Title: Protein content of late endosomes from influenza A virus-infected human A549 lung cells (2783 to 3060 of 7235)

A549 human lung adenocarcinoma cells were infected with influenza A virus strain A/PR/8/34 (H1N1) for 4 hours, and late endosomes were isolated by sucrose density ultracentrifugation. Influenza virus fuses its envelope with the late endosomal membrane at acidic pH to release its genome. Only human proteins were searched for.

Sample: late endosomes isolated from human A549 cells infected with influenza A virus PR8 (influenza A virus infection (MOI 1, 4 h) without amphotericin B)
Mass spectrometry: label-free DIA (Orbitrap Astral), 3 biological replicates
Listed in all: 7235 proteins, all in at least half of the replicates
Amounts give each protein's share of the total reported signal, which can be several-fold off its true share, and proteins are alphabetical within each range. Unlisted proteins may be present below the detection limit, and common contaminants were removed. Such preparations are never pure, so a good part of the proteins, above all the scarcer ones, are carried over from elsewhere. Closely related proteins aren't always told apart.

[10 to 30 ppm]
Alpha- and gamma-adaptin-binding protein p34 (AAGAB) [Q6PD74]: usual location: cytoplasm and cytosol; Alanyl-tRNA editing protein Aarsd1 (AARSD1) [Q9BTE6]: usual location: cytoplasm; Ankyrin repeat- and BTB/POZ domain-containing protein 3 (ABTB3) [A6QL63]: usual location: membrane; Acyl-CoA dehydrogenase family member 10 (ACAD10) [Q6JQN1]; Acyl-coenzyme A thioesterase 9, mitochondrial (ACOT9) [Q9Y305]: usual location: mitochondrion; Activin receptor type-2A (ACVR2A) [P27037]: usual location: cell membrane; Acylphosphatase-1 (ACYP1) [P07311]; Double-stranded RNA-specific adenosine deaminase (ADAR) [P55265]: usual location: cytoplasm and nucleus; Protein argonaute-2 (AGO2) [Q9UKV8]: usual location: cytoplasm and p-body.
1-acyl-sn-glycerol-3-phosphate acyltransferase epsilon (AGPAT5) [Q9NUQ2]: usual location: endoplasmic reticulum and nucleus; Aldehyde dehydrogenase X, mitochondrial (ALDH1B1) [P30837]: usual location: mitochondrion; Dol-P-Glc:Glc(2)Man(9)GlcNAc(2)-PP-Dol alpha-1,2-glucosyltransferase (ALG10) [Q5BKT4]: usual location: endoplasmic reticulum; Dolichyl pyrophosphate Glc1Man9GlcNAc2 alpha-1,3-glucosyltransferase (ALG8) [Q9BVK2]: usual location: endoplasmic reticulum; Mineralization regulator ANKH (ANKH) [Q9HCJ1]: usual location: cell membrane; Anoctamin-10 (ANO10) [Q9NW15]: usual location: cell membrane; AP-1 complex-associated regulatory protein (AP1AR) [Q63HQ0]: usual location: Golgi and late endosome; AP-1 complex subunit gamma-like 2 (AP1G2) [O75843]: usual location: Golgi and cytoplasmic vesicle membrane; AP-5 complex subunit beta-1 (AP5B1) [Q2VPB7].
ADP-ribosylation factor GTPase-activating protein 1 (ARFGAP1) [Q8N6T3]: usual location: cytoplasm and Golgi; Rho GTPase-activating protein 12 (ARHGAP12) [Q8IWW6]; Outer mitochondrial transmembrane helix translocase (ATAD1) [Q8NBU5]: usual location: mitochondrion and peroxisome; ATP synthase F(0) complex subunit e, mitochondrial (ATP5ME) [P56385]: usual location: mitochondrion; V-type proton ATPase subunit E 2 (ATP6V1E2) [Q96A05]; Phospholipid-transporting ATPase IA (ATP8A1) [Q9Y2Q0]: usual location: cytoplasmic vesicle and secretory vesicle; Phospholipid-transporting ATPase ID (ATP8B2) [P98198]: usual location: cell membrane and endoplasmic reticulum; B9 domain-containing protein 1 (B9D1) [Q9UPM9]: usual location: cytoplasm and cytoskeleton; BBSome complex member BBS7 (BBS7) [Q8IWZ6]: usual location: cell projection and cilium membrane.
Protein bicaudal D homolog 1 (BICD1) [Q96G01]: usual location: Golgi; Myc box-dependent-interacting protein 1 (BIN1) [O00499]: usual location: nucleus and cytoplasm; Biotinidase (BTD) [P43251]: usual location: secreted and extracellular space; C1GALT1-specific chaperone 1 (C1GALT1C1) [Q96EU7]: usual location: membrane; Coiled-coil domain-containing protein 186 (CCDC186) [Q7Z3E2]; CD276 antigen (CD276) [Q5ZPR3]: usual location: membrane; Cell division cycle protein 27 homolog (CDC27) [P30260]: usual location: nucleus and cytoplasm; Hsp90 co-chaperone Cdc37 (CDC37) [Q16543]: usual location: cytoplasm; CDP-diacylglycerol--inositol 3-phosphatidyltransferase (CDIPT) [O14735]: usual location: endoplasmic reticulum and cell membrane.
Threonylcarbamoyladenosine tRNA methylthiotransferase (CDKAL1) [Q5VV42]: usual location: endoplasmic reticulum; Phosphatidate cytidylyltransferase 2 (CDS2) [O95674]: usual location: endoplasmic reticulum; Cadherin EGF LAG seven-pass G-type receptor 2 (CELSR2) [Q9HCU4]: usual location: cell membrane; Rab proteins geranylgeranyltransferase component A 1 (CHM) [P24386]: usual location: cytoplasm and cytosol; Calcium and integrin-binding protein 1 (CIB1) [Q99828]: usual location: membrane and cell membrane; Creatine kinase B-type (CKB) [P12277]: usual location: cytoplasm and cytosol; Claudin-3 (CLDN3) [O15551]: usual location: cell junction and tight junction; Clustered mitochondria protein homolog (CLUH) [O75153]: usual location: cytoplasm and cytoplasmic granule; Cytosolic non-specific dipeptidase (CNDP2) [Q96KP4]: usual location: cytoplasm.
Protein canopy homolog 4 (CNPY4) [Q8N129]: usual location: secreted; COP9 signalosome complex subunit 6 (COPS6) [Q7L5N1]: usual location: nucleus and cytoplasm; Ceruloplasmin (CP) [P00450]: usual location: secreted; Copine-2 (CPNE2) [Q96FN4]: usual location: cytoplasm and nucleus; Granulocyte-macrophage colony-stimulating factor receptor subunit alpha (CSF2RA) [P15509]: usual location: cell membrane and secreted; Chondroitin sulfate N-acetylgalactosaminyltransferase 1 (CSGALNACT1) [Q8TDX6]: usual location: Golgi; Casein kinase I isoform epsilon (CSNK1E) [P49674]: usual location: cytoplasm and nucleus; Cystatin-M (CST6) [Q15828]: usual location: secreted; Cleavage stimulation factor subunit 2 (CSTF2) [P33240]: usual location: nucleus.
CTD nuclear envelope phosphatase 1 (CTDNEP1) [O95476]: usual location: endoplasmic reticulum and nucleus; Cortexin-1 (CTXN1) [P60606]: usual location: membrane; Cullin-2 (CUL2) [Q13617]: usual location: nucleus; Cullin-4B (CUL4B) [Q13620]: usual location: cytoplasm and nucleus; Protein CutA (CUTA) [O60888]; Copper homeostasis protein cutC homolog (CUTC) [Q9NTM9]: usual location: cytoplasm and nucleus; Death-associated protein kinase 3 (DAPK3) [O43293]: usual location: nucleus and pml body; Drebrin-like protein (DBNL) [Q9UJU6]: usual location: cytoplasm and cytoskeleton; ATP-dependent RNA helicase DDX19A (DDX19A) [Q9NUU7]: usual location: cytoplasm and nucleus.
Differentially expressed in FDCP 8 homolog (DEF8) [Q6ZN54]; Delta(24)-sterol reductase (DHCR24) [Q15392]: usual location: endoplasmic reticulum and Golgi; Dimethyladenosine transferase (DIMT1) [Q9UNQ2]: usual location: nucleus and nucleoplasm; Disks large homolog 5 (DLG5) [Q8TDM6]: usual location: cell junction and cell membrane; Dynein axonemal heavy chain 12 (DNAH12) [Q6ZR08]: usual location: cytoplasm and cytoskeleton; DnaJ homolog subfamily B member 4 (DNAJB4) [Q9UDY4]: usual location: cytoplasm and cell membrane; DnaJ homolog subfamily C member 2 (DNAJC2) [Q99543]: usual location: nucleus and cytoplasm; Dedicator of cytokinesis protein 7 (DOCK7) [Q96N67]: usual location: cell projection and axon; Dolichol kinase (DOLK) [Q9UPQ8]: usual location: endoplasmic reticulum.
Developmentally-regulated GTP-binding protein 2 (DRG2) [P55039]: usual location: nucleus and cytoplasm; Dystrobrevin beta (DTNB) [O60941]: usual location: cytoplasm and postsynaptic density; Segment polarity protein dishevelled homolog DVL-1 (DVL1) [O14640]: usual location: cell membrane and cytoplasm; Enoyl-CoA delta isomerase 1, mitochondrial (ECI1) [P42126]: usual location: mitochondrion; ER degradation-enhancing alpha-mannosidase-like protein 3 (EDEM3) [Q9BZQ6]: usual location: endoplasmic reticulum; Endothelial differentiation-related factor 1 (EDF1) [O60869]: usual location: cytoplasm and nucleus; Eukaryotic translation initiation factor 1b (EIF1B/EIF1) [O60739]; Eukaryotic translation initiation factor 3 subunit H (EIF3H) [O15372]: usual location: cytoplasm; Eukaryotic translation initiation factor 4B (EIF4B) [P23588].
Echinoderm microtubule-associated protein-like 4 (EML4) [Q9HC35]: usual location: cytoplasm and cytoskeleton; Band 4.1-like protein 5 (EPB41L5) [Q9HCM4]: usual location: cytoplasm and cell junction; DNA excision repair protein ERCC-6-like (ERCC6L) [Q2NKX8]: usual location: chromosome and centromere; Protein eva-1 homolog C (EVA1C) [P58658]: usual location: membrane; Exocyst complex component 7 (EXOC7) [Q9UPT5]: usual location: cytoplasm and cytosol; Exostosin-like 2 (EXTL2) [Q9UBQ6]: usual location: endoplasmic reticulum and secreted; Protein FAM3A (FAM3A) [P98173]: usual location: secreted; FH1/FH2 domain-containing protein 1 (FHOD1) [Q9Y613]: usual location: cytoplasm and cytoskeleton; Polyphosphoinositide phosphatase (FIG4) [Q92562]: usual location: endosome membrane.
Peptidyl-prolyl cis-trans isomerase FKBP14 (FKBP14) [Q9NWM8]: usual location: endoplasmic reticulum; Fibromodulin (FMOD) [Q06828]: usual location: secreted and extracellular space; Fibroblast growth factor receptor substrate 2 (FRS2) [Q8WU20]: usual location: endomembrane system; Frizzled-6 (FZD6) [O60353]: usual location: membrane and cell membrane; Beta-1,3-galactosyl-O-glycosyl-glycoprotein beta-1,6-N-acetylglucosaminyltransferase 3 (GCNT3) [O95395]: usual location: Golgi; Gem-associated protein 4 (GEMIN4) [P57678]: usual location: cytoplasm and nucleus; Guided entry of tail-anchored proteins factor 1 (GET1) [O00258]: usual location: endoplasmic reticulum; PDZ domain-containing protein GIPC1 (GIPC1) [O14908]: usual location: cytoplasm and membrane; Mannose-1-phosphate guanylyltransferase catalytic subunit beta (GMPPB) [Q9Y5P6]: usual location: cytoplasm.
Golgin subfamily A member 5 (GOLGA5) [Q8TBA6]: usual location: Golgi; Golgi pH regulator A (GPR89A/GPR89B) [B7ZAQ6]: usual location: Golgi; Protein Aster-B (GRAMD1B) [Q3KR37]: usual location: endoplasmic reticulum and cell membrane; Histone H1.10 (H1-10) [Q92522]: usual location: nucleus and chromosome; E3 ubiquitin-protein ligase HECTD1 (HECTD1) [Q9ULT8]; Hepatocyte growth factor activator serine protease (HGFAC) [Q04756]: usual location: secreted; Non-histone chromosomal protein HMG-17 (HMGN2) [P05204]: usual location: nucleus and cytoplasm; Heterogeneous nuclear ribonucleoprotein A/B (HNRNPAB) [Q99729]: usual location: nucleus and cytoplasm; Heterogeneous nuclear ribonucleoprotein H3 (HNRNPH3) [P31942]: usual location: nucleus.
Heterogeneous nuclear ribonucleoprotein U-like protein 1 (HNRNPUL1) [Q9BUJ2]: usual location: nucleus; Heterochromatin protein 1-binding protein 3 (HP1BP3) [Q5SSJ5]: usual location: nucleus and chromosome; HCLS1-binding protein 3 (HS1BP3) [Q53T59]; Heat shock 70 kDa protein 1-like (HSPA1L) [P34931]; Basement membrane-specific heparan sulfate proteoglycan core protein (HSPG2) [P98160]: usual location: secreted and extracellular space; Isoleucine--tRNA ligase, mitochondrial (IARS2) [Q9NSE4]: usual location: mitochondrion; Iduronate 2-sulfatase (IDS) [P22304]: usual location: lysosome; Ig heavy chain variable region (IgH) [A0A2U8J8Y4]; Scaffold protein ILK (ILK) [Q13418]: usual location: cell junction and focal adhesion.
Integrator complex subunit 1 (INTS1) [Q8N201]: usual location: nucleus; Importin-9 (IPO9) [Q96P70]: usual location: cytoplasm and nucleus; Inositol 1,4,5-trisphosphate receptor-interacting protein (ITPRIP) [Q8IWB1]: usual location: cell membrane and nucleus; Influenza virus NS1A-binding protein (IVNS1ABP) [Q9Y6Y0]: usual location: cytoplasm and cytoskeleton; Katanin p60 ATPase-containing subunit A1 (KATNA1) [O75449]: usual location: cytoplasm and midbody; KIF-binding protein (KIFBP) [Q96EK5]: usual location: cytoplasm and cytoskeleton; Kinesin light chain 1 (KLC1) [Q07866]: usual location: cell projection and growth cone; Kelch-like protein 9 (KLHL9) [Q9P2J3]; Importin subunit alpha-5 (KPNA1) [P52294]: usual location: cytoplasm and nucleus.
Neural cell adhesion molecule L1 (L1CAM) [P32004]: usual location: cell membrane and cell projection; Ribosomal biogenesis protein LAS1L (LAS1L) [Q9Y4W2]: usual location: nucleus and nucleolus; Lon protease homolog, mitochondrial (LONP1) [P36776]: usual location: mitochondrion; Volume-regulated anion channel subunit LRRC8C (LRRC8C) [Q8TDW0]: usual location: cell membrane and endoplasmic reticulum; Mitogen-activated protein kinase 1 (MAPK1) [P28482]: usual location: cytoplasm and cytoskeleton; Mitogen-activated protein kinase 9 (MAPK9) [P45984]: usual location: cytoplasm and nucleus; Mitochondrial antiviral-signaling protein (MAVS) [Q7Z434]: usual location: mitochondrion and peroxisome; Matrix metalloproteinase-24 (MMP24) [Q9Y5R2]: usual location: cell membrane and Golgi; MOB kinase activator 1A (MOB1A) [Q9H8S9].
MOB-like protein phocein (MOB4) [Q9Y3A3]: usual location: cytoplasm and perinuclear region; Myosin phosphatase Rho-interacting protein (MPRIP) [Q6WCQ1]: usual location: cytoplasm and cytoskeleton; Large ribosomal subunit protein uL22m (MRPL22) [Q9NWU5]: usual location: mitochondrion; Microtubule cross-linking factor 2 (MTCL2) [O94964]: usual location: cytoplasm and cytoskeleton; Mitochondrial fission process protein 1 (MTFP1) [Q9UDX5]: usual location: mitochondrion; Myotubularin-related protein 9 (MTMR9) [Q96QG7]: usual location: cytoplasm and cell projection; Myosin-6 (MYH6) [P13533]: usual location: cytoplasm and myofibril; Unconventional myosin-Va (MYO5A) [Q9Y4I1]; Unconventional myosin-VI (MYO6) [Q9UM54]: usual location: Golgi and nucleus.
Nuclear autoantigenic sperm protein (NASP) [P49321]: usual location: cytoplasm and nucleus; RNA cytidine acetyltransferase (NAT10) [Q9H0A0]: usual location: nucleus and nucleolus; Condensin complex subunit 2 (NCAPH) [Q15003]: usual location: nucleus and cytoplasm; Nucleoporin NDC1 (NDC1) [Q9BTX1]: usual location: nucleus and nuclear pore complex; NEDD4 family-interacting protein 2 (NDFIP2) [Q9NV92]: usual location: endosome membrane and Golgi; Protein NDRG3 (NDRG3) [Q9UGV2]; Neurofibromin (NF1) [P21359]: usual location: nucleus and nucleolus; Nidogen-1 (NID1) [P14543]: usual location: secreted and extracellular space; NIF3-like protein 1 (NIF3L1) [Q9GZT8]: usual location: cytoplasm and nucleus.
Magnesium transporter NIPA1 (NIPA1) [Q7RTP0]: usual location: cell membrane and early endosome; N-myc-interactor (NMI) [Q13287]: usual location: cytoplasm and nucleus; Glycylpeptide N-tetradecanoyltransferase 1 (NMT1) [P30419]: usual location: cytoplasm and cytosol; Pro-neuregulin-1, membrane-bound isoform (NRG1) [Q02297]: usual location: cell membrane and secreted; Nurim (NRM) [Q8IXM6]: usual location: nucleus; Non-structural maintenance of chromosomes element 1 homolog (NSMCE1) [Q8WV22]: usual location: nucleus and chromosome; Nucleoporin NUP35 (NUP35) [Q8NFH5]: usual location: nucleus and nuclear pore complex; Nuclear pore glycoprotein p62 (NUP62) [P37198]: usual location: nucleus and nuclear pore complex; Obscurin-like protein 1 (OBSL1) [O75147]: usual location: cytoplasm and cytoskeleton.
Calcium release-activated calcium channel protein 1 (ORAI1) [Q96D31]: usual location: cell membrane and basolateral cell membrane; ORM1-like protein 2 (ORMDL2) [Q53FV1]: usual location: endoplasmic reticulum; Prolyl 3-hydroxylase 3 (P3H3) [Q8IVL6]: usual location: endoplasmic reticulum; Paladin (PALD1) [Q9ULE6]: usual location: cytoplasm and cytosol; Peptidyl-glycine alpha-amidating monooxygenase (PAM) [P19021]: usual location: cytoplasmic vesicle and secretory vesicle membrane; 4'-phosphopantetheine phosphatase (PANK4) [Q9NVE7]: usual location: cytoplasm; Protein mono-ADP-ribosyltransferase PARP14 (PARP14) [Q460N5]: usual location: nucleus and cytoplasm; Alpha-parvin (PARVA) [Q9NVD7]: usual location: cell junction and focal adhesion; Protein PBDC1 (PBDC1) [Q9BVG4].
Lymphokine-activated killer T-cell-originated protein kinase (PBK) [Q96KB5]; Pecanex-like protein 1 (PCNX1) [Q96RV3]: usual location: membrane; Proline-, glutamic acid- and leucine-rich protein 1 (PELP1) [Q8IZL8]: usual location: nucleus and nucleolus; Profilin (PFN2) [C9J0J7]; Phosphorylase b kinase regulatory subunit beta (PHKB) [Q93100]: usual location: cell membrane; Piezo-type mechanosensitive ion channel component 1 (PIEZO1) [Q92508]: usual location: endoplasmic reticulum and cell membrane; GPI-anchor transamidase component PIGU (PIGU) [Q9H490]: usual location: endoplasmic reticulum; Phosphatidylinositol 5-phosphate 4-kinase type-2 gamma (PIP4K2C) [Q8TBX8]: usual location: endoplasmic reticulum and cytoplasm; Pirin (PIR) [O00625]: usual location: nucleus and cytoplasm.
Pleckstrin homology domain-containing family A member 3 (PLEKHA3) [Q9HB20]: usual location: Golgi; Pleckstrin homology domain-containing family A member 5 (PLEKHA5) [Q9HAU0]: usual location: cytoplasm; Patatin-like phospholipase domain-containing protein 2 (PNPLA2) [Q96AD5]: usual location: lipid droplet and cell membrane; Pyridoxine-5'-phosphate oxidase (PNPO) [Q9NVS9]; Protein O-glucosyltransferase 2 (POGLUT2) [Q6UW63]: usual location: endoplasmic reticulum; DNA-directed RNA polymerase I subunit RPA34 (POLR1G) [O15446]: usual location: nucleus and nucleolus; Protein-serine O-palmitoleoyltransferase porcupine (PORCN) [Q9H237]: usual location: endoplasmic reticulum; Liprin-beta-1 (PPFIBP1) [Q86W92]: usual location: cytoplasm and cell cortex; Serine/threonine-protein phosphatase 2B catalytic subunit beta isoform (PPP3CB) [P16298]: usual location: cytoplasm.
26S proteasome non-ATPase regulatory subunit 4 (PSMD4) [P55036]; Proteasome activator complex subunit 3 (PSME3) [P61289]: usual location: nucleus and cytoplasm; Proteasome assembly chaperone 2 (PSMG2) [Q969U7]: usual location: nucleus; Parathymosin (PTMS) [P20962]; Rab11 family-interacting protein 5 (RAB11FIP5) [Q9BXF6]: usual location: cytoplasm and recycling endosome membrane; Ras-related protein Rab-36 (RAB36) [O95755]: usual location: Golgi; Rab3 GTPase-activating protein catalytic subunit (RAB3GAP1) [Q15042]: usual location: cytoplasm and endoplasmic reticulum; Geranylgeranyl transferase type-2 subunit beta (RABGGTB) [P53611]; DNA repair protein RAD50 (RAD50) [Q92878]: usual location: nucleus and chromosome.
E3 SUMO-protein ligase RanBP2 (RANBP2) [P49792]: usual location: nucleus and nuclear pore complex; RNA-binding protein 12 (RBM12) [Q9NTZ6]: usual location: nucleus; RNA-binding protein 4 (RBM4) [Q9BWF3]: usual location: nucleus and nucleolus; Receptor expression-enhancing protein 3 (REEP3) [Q6NUK4]: usual location: endoplasmic reticulum; Receptor expression-enhancing protein 4 (REEP4) [Q9H6H4]: usual location: endoplasmic reticulum; Mitochondrial Rho GTPase 2 (RHOT2) [Q8IXI1]: usual location: mitochondrion; E3 ubiquitin-protein ligase RNF130 (RNF130) [Q86XS8]: usual location: membrane and cytoplasm; E3 ubiquitin-protein ligase RNF31 (RNF31) [Q96EP0]: usual location: cytoplasm; Rab effector Noc2 (RPH3AL) [Q9UNE2]: usual location: cytoplasm and cytoplasmic vesicle.
Large ribosomal subunit protein eL42 (RPL36A) [P83881]: usual location: cytoplasm; Small ribosomal subunit protein eS24 (RPS24) [P62847]: usual location: cytoplasm and nucleus; U3 small nucleolar RNA-interacting protein 2 (RRP9) [O43818]: usual location: nucleus and nucleolus; Reticulon-4 receptor-like 2 (RTN4RL2) [Q86UN3]: usual location: cell membrane and membrane raft; Protein S100-A11 (S100A11) [P31949]: usual location: cytoplasm and nucleus; Protein SAAL1 (SAAL1) [Q96ER3]: usual location: nucleus; Scaffold attachment factor B1 (SAFB) [Q15424]: usual location: nucleus; Sec1 family domain-containing protein 1 (SCFD1) [Q8WVM8]: usual location: cytoplasm and endoplasmic reticulum; Mammaglobin-B (SCGB2A1) [O75556]: usual location: secreted.
Protein SCO2 homolog, mitochondrial (SCO2) [O43819]: usual location: mitochondrion; Serpin B7 (SERPINB7) [O75635]: usual location: cytoplasm; Histone-lysine N-methyltransferase SETD7 (SETD7) [Q8WTS6]: usual location: nucleus and chromosome; Splicing factor 3A subunit 1 (SF3A1) [Q15459]: usual location: nucleus; Beta-sarcoglycan (SGCB) [Q16585]: usual location: cell membrane and sarcolemma; Phosphatidylcholine:ceramide cholinephosphotransferase 2 (SGMS2) [Q8NHU3]: usual location: cell membrane and Golgi; SH3KBP1-binding protein 1 (SHKBP1) [Q8TBC3]: usual location: lysosome; Superkiller complex protein 3 (SKIC3) [Q6PGP7]: usual location: cytoplasm and nucleus; Monocarboxylate transporter 2 (SLC16A7) [O60669]: usual location: cell membrane and basolateral cell membrane.
Solute carrier family 35 member E1 (SLC35E1) [Q96K37]: usual location: membrane; Neutral amino acid transporter 9 (SLC38A9) [Q8NBW4]: usual location: lysosome and late endosome membrane; Sodium/hydrogen exchanger 7 (SLC9A7) [Q96T83]: usual location: Golgi and recycling endosome membrane; SRA stem-loop-interacting RNA-binding protein, mitochondrial (SLIRP) [Q9GZT3]: usual location: mitochondrion and nucleus; Structural maintenance of chromosomes protein 1A (SMC1A) [Q14683]: usual location: nucleus and chromosome; Small nuclear ribonucleoprotein F (SNRPF) [P62306]: usual location: cytoplasm and cytosol; NHP2-like protein 1 (SNU13) [P55769]: usual location: nucleus and nucleolus; Sorting nexin-2 (SNX2) [O60749]: usual location: early endosome membrane and cell projection; Sarcalumenin (SRL) [Q86TD4]: usual location: sarcoplasmic reticulum lumen and sarcoplasmic reticulum membrane.
Signal recognition particle subunit SRP72 (SRP72) [O76094]: usual location: cytoplasm and endoplasmic reticulum; CMP-N-acetylneuraminate-beta-galactosamide-alpha-2,3-sialyltransferase 1 (ST3GAL1) [Q11201]: usual location: Golgi and secreted; CMP-N-acetylneuraminate-beta-galactosamide-alpha-2,3-sialyltransferase 2 (ST3GAL2) [Q16842]: usual location: Golgi and secreted; STAM-binding protein (STAMBP) [O95630]: usual location: nucleus and membrane; Stomatin-like protein 1 (STOML1) [Q9UBI4]: usual location: membrane and late endosome membrane; Succinate--CoA ligase [GDP-forming] subunit beta, mitochondrial (SUCLG2) [Q96I99]: usual location: mitochondrion; Protein SGT1 homolog (SUGT1) [Q9Y2Z0]: usual location: cytoplasm and nucleus; Sulfotransferase 1A3 (SULT1A3/SULT1A4) [P0DMM9]: usual location: cytoplasm; SUN domain-containing protein 2 (SUN2) [Q9UH99]: usual location: nucleus and endosome membrane.
Synaptojanin-2 (SYNJ2) [O15056]: usual location: cytoplasm and cell membrane; TBC1 domain family member 2A (TBC1D2) [Q9BYX2]: usual location: cytoplasm and cytoplasmic vesicle; Transforming growth factor beta receptor type 3 (TGFBR3) [Q03167]: usual location: cell membrane and secreted; Transmembrane protein 164 (TMEM164) [Q5U3C3]: usual location: membrane; Transmembrane protein 184B (TMEM184B) [Q9Y519]: usual location: membrane; Transmembrane protein 65 (TMEM65) [Q6PI78]: usual location: cell membrane and mitochondrion; Tropomodulin-3 (TMOD3) [Q9NYL9]: usual location: cytoplasm and cytoskeleton; Thymosin beta-4 (TMSB4X) [P62328]: usual location: cytoplasm and cytoskeleton; Tensin-2 (TNS2) [Q63HR2]: usual location: cell junction and focal adhesion.
Tumor protein D53 (TPD52L1) [Q16890]; TNF receptor-associated factor 3 (TRAF3) [Q13114]: usual location: cytoplasm and endosome; Trafficking protein particle complex subunit 2-like protein (TRAPPC2L) [Q9UL33]: usual location: cytoplasm and perinuclear region; Triple functional domain protein (TRIO) [O75962]: usual location: cytoplasm and cell projection; Translin-associated protein X (TSNAX) [Q99598]: usual location: cytoplasm and perinuclear region; Tetraspanin-9 (TSPAN9) [O75954]: usual location: membrane; Tetratricopeptide repeat protein 7A (TTC7A) [Q9ULT0]: usual location: cytoplasm and cell membrane; Thioredoxin domain-containing protein 17 (TXNDC17) [Q9BRA2]: usual location: cytoplasm; Thymidine phosphorylase (TYMP) [P19971].
U2 snRNP-associated SURP motif-containing protein (U2SURP) [O15042]: usual location: nucleus; Ubiquitin-associated and SH3 domain-containing protein B (UBASH3B) [Q8TF42]: usual location: cytoplasm and nucleus; Ubiquitin-like protein 4A (UBL4A) [P11441]: usual location: cytoplasm and cytosol; Ubiquitin-conjugating enzyme E2 variant 3 (UEVLD) [Q8IX04]; E3 UFM1-protein ligase 1 (UFL1) [O94874]: usual location: endoplasmic reticulum and cytoplasm; Ceramide glucosyltransferase (UGCG) [Q16739]: usual location: Golgi; Regulator of nonsense transcripts 1 (UPF1) [Q92900]: usual location: cytoplasm and p-body; Cytochrome b-c1 complex subunit Rieske, mitochondrial (UQCRFS1) [P47985]: usual location: mitochondrion; Ubiquitin carboxyl-terminal hydrolase 10 (USP10) [Q14694]: usual location: cytoplasm and nucleus.
Ubiquitin carboxyl-terminal hydrolase 11 (USP11) [P51784]: usual location: nucleus and cytoplasm; Versican core protein (VCAN) [P13611]: usual location: secreted and extracellular space; Vitamin K epoxide reductase complex subunit 1 (VKORC1) [Q9BQB6]: usual location: endoplasmic reticulum; Vacuolar protein sorting-associated protein 37A (VPS37A) [Q8NEZ2]: usual location: late endosome membrane and nucleus; WD repeat-containing protein 36 (WDR36) [Q8NI36]: usual location: nucleus and nucleolus; 5'-3' exoribonuclease 2 (XRN2) [Q9H0D6]: usual location: nucleus and nucleolus; Protein YIF1B (YIF1B) [Q5BJH7]: usual location: endoplasmic reticulum and Golgi; Palmitoyltransferase ZDHHC17 (ZDHHC17) [Q8IUH5]: usual location: Golgi and cytoplasmic vesicle membrane.